Title: MGAL_10B065576 – Ornithine aminotransferase, Mytilus galloprovincialis

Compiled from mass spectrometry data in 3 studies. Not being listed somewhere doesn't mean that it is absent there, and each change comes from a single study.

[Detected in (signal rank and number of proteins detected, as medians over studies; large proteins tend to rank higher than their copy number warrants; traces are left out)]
oocytes — no. 94 of 2700 (1 study)
gill — no. 430 of 3600 (1 study)
hemocytes — no. 490 of 1100 (1 study)